Zea mays OB-fold nucleic acid binding domain containing protein (LOC100280528)

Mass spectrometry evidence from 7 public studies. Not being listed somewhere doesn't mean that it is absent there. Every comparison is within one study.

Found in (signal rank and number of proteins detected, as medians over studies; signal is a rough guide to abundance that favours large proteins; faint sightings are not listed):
leaf (Zea mays with Bipolaris maydis); #460 of 680 (1 study)
leaf; #730 of 1600 (2 studies, 540 to 920)
root; #1300 of 3100 (2 studies, 500 to 2100)

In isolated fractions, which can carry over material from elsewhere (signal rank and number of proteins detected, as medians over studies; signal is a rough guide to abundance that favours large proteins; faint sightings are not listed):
leaf, depleted of abundant proteins; #410 of 2100 (1 study)
root, soluble fraction; #310 of 1100 (1 study)